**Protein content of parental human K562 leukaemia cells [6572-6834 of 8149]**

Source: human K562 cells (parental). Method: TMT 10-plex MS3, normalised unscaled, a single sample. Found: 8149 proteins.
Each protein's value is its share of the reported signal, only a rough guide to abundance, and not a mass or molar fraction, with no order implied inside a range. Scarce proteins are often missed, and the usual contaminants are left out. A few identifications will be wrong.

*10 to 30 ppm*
AC079594.2; Actin-like protein 8 (ACTL8); Double-stranded RNA-specific editase 1 (ADARB1); AKT-interacting protein (AKTIP); UDP-N-acetylglucosamine transferase subunit ALG14 (ALG14); AMMECR1-like protein (AMMECR1L); Protein angel homolog 1 (ANGEL1); Ankyrin repeat domain-containing protein 16 (ANKRD16); Ankyrin repeat domain-containing protein 46 (ANKRD46); AP-3 complex subunit mu-2 (AP3M2); Amyloid protein-binding protein 2 (APPBP2).
Rho GTPase-activating protein 10 (ARHGAP10); Arylsulfatase A (ARSA); Axin-1 (AXIN1); Bromo adjacent homology domain-containing 1 protein (BAHD1); BBSome complex member BBS4 (BBS4); BRD4-interacting chromatin-remodeling complex-associated protein (BICRA); chromosome 12 open reading frame 65 (C12orf65); chromosome 17 open reading frame 53 (C17orf53); chromosome 19 open reading frame 66 (C19orf66); Glycoprotein-N-acetylgalactosamine 3-beta-galactosyltransferase 1 (C1GALT1); chromosome 1 open reading frame 116 (C1orf116).
Mitochondrial protein C2orf69 (C2orf69); Protein C3orf33 (C3orf33); chromosome 7 open reading frame 26 (C7orf26); Carbonic anhydrase 2 (CA2); Calcium/calmodulin-dependent protein kinase kinase 1 (CAMKK1); coiled-coil domain containing 130 (CCDC130); Cyclin-C (CCNC); Cell division cycle-associated 7-like protein (CDCA7L); CUB domain-containing protein 1 (CDCP1); CDP-diacylglycerol--inositol 3-phosphatidyltransferase (CDIPT); Centromere protein X (CENPX).
Centrosomal protein of 83 kDa (CEP83); Small ribosomal subunit protein mS37 (CHCHD1); Carbohydrate sulfotransferase 2 (CHST2); Claudin domain-containing protein 1 (CLDND1); Calmin (CLMN); Centrobin (CNTROB); Cullin-9 (CUL9); DENN domain-containing protein 5A (DENND5A); DEP domain-containing protein 1B (DEPDC1B); Protein delta homolog 1 (DLK1); Cyclin-D-binding Myb-like transcription factor 1 (DMTF1).
Diphthine methyltransferase (DPH7); Endothelin-converting enzyme 1 (ECE1); Erythroid membrane-associated protein (ERMAP); Endothelial cell-selective adhesion molecule (ESAM); Electron transfer flavoprotein regulatory factor 1 (ETFRF1); family with sequence similarity 122A (FAM122A); family with sequence similarity 172 member A (FAM172A); Protein FAM193B (FAM193B); Protein FAM204A (FAM204A); Protein FAM78A (FAM78A); Protein FAM98C (FAM98C).
FLYWCH-type zinc finger-containing protein 1 (FLYWCH1); Protein farnesyltransferase subunit beta (FNTB); Fucose mutarotase (FUOM); GRB2-associated-binding protein 3 (GAB3); Growth arrest and DNA damage-inducible protein GADD45 alpha (GADD45A); Neutral alpha-glucosidase C (GANC); Growth arrest-specific protein 7 (GAS7); Growth/differentiation factor 15 (GDF15); membrane associated ring-CH-type finger 7 (GENCDS_ENST00000409175.5); Glial fibrillary acidic protein (GFAP); Gamma-glutamylaminecyclotransferase (GGACT).
Guanine nucleotide-binding protein subunit alpha-15 (GNA15); Guanine nucleotide-binding protein G(i) subunit alpha-1 (GNAI1); Golgin subfamily A member 1 (GOLGA1); Glutathione S-transferase Mu 4 (GSTM4); Factor VII-activating protease (HABP2); Serine/threonine-protein kinase haspin (HASPIN); Zinc finger protein 40 (HIVEP1); HLA class I histocompatibility antigen, alpha chain E (HLA-E); Interferon-induced helicase C domain-containing protein 1 (IFIH1); Intraflagellar transport protein 57 homolog (IFT57); Mitochondrial inner membrane protease subunit 2 (IMMP2L).
MICOS complex subunit MIC60 (IMMT); Protein IMPACT (IMPACT); INO80 complex subunit E (INO80E); Inositol polyphosphate-5-phosphatase A (INPP5A); Integrator complex subunit 6-like (INTS6L); Integrin beta-5 (ITGB5); E3 ubiquitin-protein ligase Jade-2 (JADE2); Lysine-specific demethylase 4C (KDM4C); Lysine-specific demethylase 6B (KDM6B); Kinesin-like protein KIF21B (KIF21B); Kelch-like protein 6 (KLHL6).
Leucine-rich repeats and immunoglobulin-like domains protein 2 (LRIG2); Leucine-rich repeat protein 1 (LRR1); Leucine-rich repeat-containing protein 15 (LRRC15); Mitogen-activated protein kinase kinase kinase kinase 3 (MAP4K3); Microcephalin (MCPH1); Histidine protein methyltransferase 1 homolog (METTL18); Protein-L-histidine N-pros-methyltransferase (METTL9); Cyanocobalamin reductase / alkylcobalamin dealkylase (MMACHC); Small ribosomal subunit protein mS33 (MRPS33); Myeloid-associated differentiation marker (MYADM); Unconventional myosin-Ig (MYO1G).
N-alpha-acetyltransferase 38, NatC auxiliary subunit (NAA38); Protein NATD1 (NATD1); Endonuclease 8-like 2 (NEIL2); Magnesium transporter NIPA1 (NIPA1); GATOR1 complex protein NPRL3 (NPRL3); Iron-sulfur cluster transfer protein NUBPL (NUBPL); Uridine diphosphate glucose pyrophosphatase NUDT22 (NUDT22); oral cancer overexpressed 1 (ORAOV1); ORM1-like protein 2 (ORMDL2); P2X purinoceptor 4 (P2RX4); Serine/threonine-protein kinase PAK 1 (PAK1).
Protein mono-ADP-ribosyltransferase PARP4 (PARP4); Pterin-4-alpha-carbinolamine dehydratase 2 (PCBD2); Retinal rod rhodopsin-sensitive cGMP 3',5'-cyclic phosphodiesterase subunit delta (PDE6D); [Pyruvate dehydrogenase [acetyl-transferring]]-phosphatase 1, mitochondrial (PDP1); Protein PET100 homolog, mitochondrial (PET100); E3 SUMO-protein ligase PIAS2 (PIAS2); 5'-3' exonuclease PLD4 (PLD4); Pleckstrin homology domain-containing family H member 3 (PLEKHH3); Pleckstrin homology domain-containing family J member 1 (PLEKHJ1); Plexin-D1 (PLXND1); RNA polymerase I subunit D (POLR1D).
Ribonuclease P/MRP protein subunit POP5 (POP5); Protein phosphatase 1D (PPM1D); Protein phosphatase 1 regulatory subunit 3D (PPP1R3D); Serine/threonine-protein phosphatase 2A 55 kDa regulatory subunit B delta isoform (PPP2R2D); Inactive tyrosine-protein kinase PRAG1 (PRAG1); Serine/threonine-protein kinase D3 (PRKD3); Proline-rich protein 3 (PRR3); Ras-related protein Rab-2B (RAB2B); Ras-related protein Rab-30 (RAB30); Rab-like protein 2B (RABL2B); DNA repair protein RAD51 homolog 4 (RAD51D).
Receptor expression-enhancing protein 3 (REEP3); Required for excision 1-B domain-containing protein (REX1BD); Regulator of microtubule dynamics protein 2 (RMDN2); RING finger protein 11 (RNF11); E3 ubiquitin-protein ligase RNF138 (RNF138); Regulator of telomere elongation helicase 1 (RTEL1); Protein Bop (RTL10); Signal peptidase complex catalytic subunit SEC11C (SEC11C); Selenocysteine insertion sequence-binding protein 2-like (SECISBP2L); Protein sel-1 homolog 3 (SEL1L3); Semaphorin-4B (SEMA4B).
Scm-like with four MBT domains protein 2 (SFMBT2); Sodium-dependent phosphate transporter 2 (SLC20A2); Mitoferrin-1 (SLC25A37); Solute carrier family 2, facilitated glucose transporter member 5 (SLC2A5); snRNA-activating protein complex subunit 3 (SNAPC3); Serine/threonine-protein kinase 35 (STK35); CST complex subunit STN1 (STN1); Syntaxin-2 (STX2); Synaptic vesicle glycoprotein 2A (SV2A); KICSTOR complex protein SZT2 (SZT2); Transcriptional adapter 1 (TADA1).
TATA box-binding protein-associated factor RNA polymerase I subunit B (TAF1B); Tubulin epsilon and delta complex protein 2 (TEDC2); Mitochondrial import inner membrane translocase subunit Tim17-A (TIMM17A); Mitochondrial import inner membrane translocase subunit Tim22 (TIMM22); Transmembrane and coiled-coil domain-containing protein 6 (TMCO6); Complex I assembly factor TMEM126B, mitochondrial (TMEM126B); Transmembrane protein 160 (TMEM160); Transmembrane protein 179B (TMEM179B); transmembrane protein 2 (TMEM2); Transmembrane protein 41B (TMEM41B); Tumor necrosis factor receptor superfamily member 10B (TNFRSF10B).
TRAF3-interacting protein 1 (TRAF3IP1); Tripartite motif-containing protein 44 (TRIM44); Transient receptor potential cation channel subfamily M member 4 (TRPM4); TSC22 domain family protein 1 (TSC22D1); Tetratricopeptide repeat protein 13 (TTC13); Tetratricopeptide repeat protein 14 (TTC14); tetratricopeptide repeat domain 30B (TTC30B); Tetratricopeptide repeat protein 39C (TTC39C); Thioredoxin domain-containing protein 16 (TXNDC16); Ubiquitin-conjugating enzyme E2 J2 (UBE2J2); UbiA prenyltransferase domain-containing protein 1 (UBIAD1).
UBX domain-containing protein 10 (UBXN10); Ceramide glucosyltransferase (UGCG); WAS/WASL-interacting protein family member 2 (WIPF2); WD repeat domain phosphoinositide-interacting protein 1 (WIPI1); WW domain-containing oxidoreductase (WWOX); Zinc finger E-box-binding homeobox 1 (ZEB1); Zinc fingers and homeoboxes protein 3 (ZHX3); Zinc finger protein 121 (ZNF121); Zinc finger protein 654 (ZNF654); Zinc finger protein 746 (ZNF746); Zinc finger protein 771 (ZNF771).

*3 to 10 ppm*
Lysosomal cobalamin transporter ABCD4 (ABCD4); Activity-dependent neuroprotector homeobox protein 2 (ADNP2); AP-5 complex subunit mu-1 (AP5M1); DNA dC->dU-editing enzyme APOBEC-3D (APOBEC3D); Arylsulfatase B (ARSB); Isoaspartyl peptidase/L-asparaginase (ASRGL1); Bromodomain adjacent to zinc finger domain protein 2B (BAZ2B); Biogenesis of lysosome-related organelles complex 1 subunit 6 (BLOC1S6); chromosome 12 open reading frame 73 (C12orf73); chromosome 19 open reading frame 54 (C19orf54); Caspase recruitment domain-containing protein 19 (CARD19); Capping protein, Arp2/3 and myosin-I linker protein 2 (CARMIL2); Coiled-coil domain-containing protein 8 (CCDC8); Choline/ethanolaminephosphotransferase 1 (CEPT1); Carbohydrate sulfotransferase 12 (CHST12); H(+)/Cl(-) exchange transporter 6 (CLCN6); Carboxypeptidase M (CPM); Cysteine-rich PDZ-binding protein (CRIPT); Casein kinase I isoform gamma-1 (CSNK1G1); Dynein axonemal heavy chain 9 (DNAH9); Dolichyldiphosphatase 1 (DOLPP1); tRNA-uridine aminocarboxypropyltransferase 2 (DTWD2); Cytoplasmic dynein 2 light intermediate chain 1 (DYNC2LI1); Transcription factor E2F5 (E2F5); E2F-associated phosphoprotein (EAPP).
Acyl-CoA 6-desaturase (FADS2); Protein FAM221A (FAM221A); Protein FAM83H (FAM83H); F-box/LRR-repeat protein 15 (FBXL15); D-glucuronyl C5-epimerase (GLCE); Transcriptional activator GLI3 (GLI3); Protein HEXIM2 (HEXIM2); T-cell immunomodulatory protein (ITFG1); Histone acetyltransferase KAT2B (KAT2B); Leucine zipper putative tumor suppressor 2 (LZTS2); Mitogen-activated protein kinase-binding protein 1 (MAPKBP1); tRNA N(3)-cytidine methyltransferase METTL2A (METTL2A); RNA-binding E3 ubiquitin-protein ligase MEX3C (MEX3C); Mesoderm induction early response protein 2 (MIER2); Small ribosomal subunit protein uS3m (MRPS24); MSL complex subunit 3 (MSL3); ATP synthase F(0) complex subunit a (MT-ATP6); Nuclear factor 1 X-type (NFIX); OTU domain-containing protein 3 (OTUD3); All trans-polyprenyl-diphosphate synthase PDSS2 (PDSS2); Peroxisomal membrane protein PEX16 (PEX16); CDP-diacylglycerol--glycerol-3-phosphate 3-phosphatidyltransferase, mitochondrial (PGS1); GPI ethanolamine phosphate transferase 2, catalytic subunit (PIGG); Phosphatidylinositol N-acetylglucosaminyltransferase subunit H (PIGH); Membrane-associated phosphatidylinositol transfer protein 1 (PITPNM1).
Plectin (PLEC); Phosphopantothenoylcysteine decarboxylase (PPCDC); Proline and serine-rich protein 1 (PROSER1); 6-pyruvoyl tetrahydrobiopterin synthase (PTS); tRNA pseudouridine synthase-like 1 (PUSL1); Inactive rhomboid protein 2 (RHBDF2); RecQ-mediated genome instability protein 2 (RMI2); Reactive oxygen species modulator 1 (ROMO1); RUN and FYVE domain-containing protein 2 (RUFY2); Small G protein signaling modulator 3 (SGSM3); Serine/threonine-protein kinase SIK2 (SIK2); SWI/SNF-related matrix-associated actin-dependent regulator of chromatin subfamily D member 3 (SMARCD3); Spindlin-2B (SPIN2B); Signal peptide peptidase-like 2B (SPPL2B); Steroidogenic acute regulatory protein, mitochondrial (STAR); Transmembrane 7 superfamily member 3 (TM7SF3); Tumor protein p63-regulated gene 1-like protein (TPRG1L); Testis-specific Y-encoded-like protein 2 (TSPYL2); Tubulin alpha chain-like 3 (TUBAL3); Ubiquitin domain-containing protein 2 (UBTD2); mRNA decay activator protein ZFP36L1 (ZFP36L1); Zinc finger protein 100 (ZNF100); Zinc finger protein 444 (ZNF444); Zinc finger protein 646 (ZNF646); Zinc finger protein 664 (ZNF664).
Zinc finger protein 761 (ZNF761).